# H2-Q8 – H-2 class I histocompatibility antigen, Q8 alpha chain in Mus musculus [P14430]

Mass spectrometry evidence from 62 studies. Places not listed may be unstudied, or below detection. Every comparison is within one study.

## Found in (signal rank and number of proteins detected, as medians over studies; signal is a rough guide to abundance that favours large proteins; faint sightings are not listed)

* thymus — no. 390 of 8000 (1 study)
* hematopoietic progenitor cells — no. 520 of 6600 (1 study)
* Th2 cells — no. 700 of 7100 (1 study)
* blood serum — no. 240 of 840 (3 studies, 190 to 720)
* blood plasma — no. 250 of 760 (5 studies, 45 to 300)
* bronchoalveolar lavage fluid — no. 340 of 1100 (1 study)
* intestinal villus — no. 370 of 1000 (1 study)
* T-cell blasts — no. 820 of 4100 (1 study)
* colon (Mus musculus with Citrobacter rodentium) — no. 1300 of 4700 (1 study)
* γδT17 cells — no. 1500 of 6100 (1 study)
* spinal cord macrophages — no. 2000 of 8400 (1 study)
* cortical thymic epithelial cells — no. 1500 of 2900 (1 study)
* reprogrammed hepatocytes — no. 1800 of 3800 (1 study)
* colon — no. 3400 of 9400 (2 studies, 3200 to 3700)
* subcutaneous white adipose tissue — no. 3300 of 6900 (2 studies, 2700 to 3800)
* cytotoxic T cells — no. 3300 of 6700 (4 studies, 2300 to 3800)
* activated CD4+ T cells — no. 2900 of 4800 (1 study)
* naive CD4+ T cells — no. 2900 of 4500 (1 study)
* lung — no. 4000 of 7900 (3 studies, 2700 to 4300)
* kidney tubules — no. 3700 of 6600 (1 study)
* heart — no. 3100 of 4500 (1 study)
* CD8+ T cells — no. 4200 of 7100 (5 studies, 2500 to 4700)
* spleen — no. 4800 of 8700 (2 studies, 3400 to 6300)
* T cells — no. 4500 of 7400 (1 study)
* intestine — no. 5600 of 8000 (1 study)
* kidney glomerulus — no. 6100 of 8800 (1 study)

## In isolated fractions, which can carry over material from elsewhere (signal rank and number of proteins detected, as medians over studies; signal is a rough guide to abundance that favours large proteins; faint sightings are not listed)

* blood serum, HDL — no. 10 of 610 (1 study)
* blood serum, VLDL — no. 17 of 960 (1 study)
* blood serum, chylomicrons — no. 17 of 320 (1 study)
* blood serum, LDL — no. 20 of 400 (1 study)
* T-cell blasts, T-cell immunological synaptosomes — no. 140 of 3300 (1 study)
* blood serum, depleted of abundant proteins — no. 130 of 760 (4 studies, 45 to 290)
* bone marrow-derived macrophages, extracellular vesicles — no. 230 of 830 (1 study)
* T-cell blasts, exosomes — no. 460 of 3100 (1 study)
* reprogrammed hepatocytes, culture medium — no. 480 of 1700 (1 study)
* bone marrow, membranes — no. 2300 of 8900 (1 study)

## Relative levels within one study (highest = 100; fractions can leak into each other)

* dorsal root ganglion 100
* fractions of 4T1 cells: small extracellular vesicles 100, motile vesicles 42, 2800 g pellet 23, large extracellular vesicles 22, down to blebbisomes 5

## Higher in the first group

* splenic follicular B cells from mice, sorted and activated in culture with anti-IgM and IL-4 for 24 h | Myc knockout vs control | 1.6× (n=3)
* primary B cells from mouse lymph nodes | MYCi361 vs untreated, both activated | 1.7× (n=3)
* CD19+ B cells sorted from lymph nodes of adult C57BL/6 mice | LPS and IL-4 (24 h) vs naive | 3.7× (n=3)
* B cells purified from lymph nodes of adult C57BL/6 mice | anti-CD40 (40 h) vs naive | 1.8× (n=3)
* B cells purified from lymph nodes of adult C57BL/6 mice | anti-CD40 + IL-4 (40 h) vs naive | 3× (n=3)
* B cells purified from lymph nodes of adult C57BL/6 mice | anti-IgM (40 h) vs naive | 1.9× (n=3)
* B cells purified from lymph nodes of adult C57BL/6 mice | anti-IgM + anti-CD40 (40 h) vs naive | 3.4× (n=3); this study has 2 more such comparisons
* serum of adult male DBA/2 mice | malaria-associated ARDS at 7 days post-infection vs uninfected control | 11× (n=4)
* serum of adult male DBA/2 mice | malaria-associated ARDS at 9 days post-infection vs uninfected control | 11× (n=4)
* TCA/acetone-precipitated serum of adult male DBA/2 mice | malaria-associated ARDS at 7 days post-infection vs uninfected control | 7.2× (n=4)
* TCA/acetone-precipitated serum of adult male DBA/2 mice | malaria-associated ARDS at 9 days post-infection vs uninfected control | 12× (n=4)
* C2C12 mouse myotubes | T-cadherin siRNA vs control siRNA | 3.8× (n=4)
* CD8 T cells from spleen of mice | Ant2 knockout vs wild type | quantified only in Ant2 knockout (n=5)
* decellularized extracellular matrix of colon from mice | DSS colitis day 10 vs healthy | 2.9× (n=5)
* decellularized extracellular matrix of colon from mice | DSS colitis day 38 vs healthy | 4× (n=5)
* decellularized extracellular matrix of colon from mice | DSS colitis day 80 vs healthy | 5× (n=5)
* Lin-negative leukemia stem cells sorted from spleens of leukemic mice | Slc6a6 (TauT) knockout vs wild type | 1.8× (n=5)
* liver of mice | CDAHFD vs regular chow | quantified only in CDAHFD (n=6)
* liver of mice fed a choline-deficient, L-amino acid-defined, high-fat diet | CGI-58 ASO vs control ASO, both on CDAHFD | 1.6× (n=6)
* cytoplasmic fraction of livers from 3-month-old C57BL/6 mice | hepatocyte-specific Atg7 knockout vs control | 4×
* small extracellular vesicles secreted by mouse MIN6 beta cells | EVs from cytokine-treated cells vs EVs from untreated cells | quantified only in cytokine EVs (n=3)
* MutuDC dendritic cell line from mouse | bafilomycin A1 vs mock | 6.2× (n=3)
* murine T cells | hypoxia vs normoxia, wild type | 1.9× (n=4)

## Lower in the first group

* membrane fraction of bone marrow cells from INR leukemic mice co-cultured with bone marrow endothelial cells | Compound 27 Elovl1 inhibitor (7 days) vs vehicle | 1.6× (n=3)
* bone marrow-derived macrophages differentiated in vitro with M-CSF from C57BL/6J mice | LPS plus dexamethasone vs LPS alone (24 h) | 1.5× (n=4)
* subcutaneous white adipose tissue of male C57BL/6J mice | cold (5 °C) vs thermoneutral (30 °C), 3 weeks | 1.6× (n=5)
* murine T cells | IRE1 knockout vs wild type | 1.6× (n=3)

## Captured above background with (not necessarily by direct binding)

* lysosome immunoprecipitates from liver of adult mice | LysoTag (L+) lysosome IP vs control (L-) IP | 57× (n=3)
* streptavidin pull-downs from mouse MuTuDC dendritic cells expressing TurboID-IRAP | biotin added vs no biotin, after yeast cell uptake | 2.3× (n=4)

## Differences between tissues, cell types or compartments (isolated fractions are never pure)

* extracellular vesicles from mouse 4T1 breast cancer cells | MoVes vs small EVs | 2× lower (n=3)
* extracellular vesicles from mouse 4T1 breast cancer cells | MoVes vs large EVs | 1.6× higher (n=3)
* Mus musculus | dorsal spinal cord vs dorsal root ganglia | quantified only in DRG (n=6)
* Mus musculus nuclear extract | lung vs liver, ZT10 | quantified only in Lung ZT10 (n=3)
* Mus musculus T-cell blasts | TIS vs parental cell lysate | 16× higher (n=3)
* Mus musculus T-cell blasts | exosomes vs parental cell lysate | 4.6× higher (n=3)
* Mus musculus T-cell blasts | TIS vs parental cell lysate | 4.1× higher (n=3)
* Mus musculus T-cell blasts | exosomes vs parental cell lysate | 11× higher (n=3)
* Mus musculus T-cell blasts | CD8+ vs CD4+ T-cell blast lysate | 1.5× higher (n=3)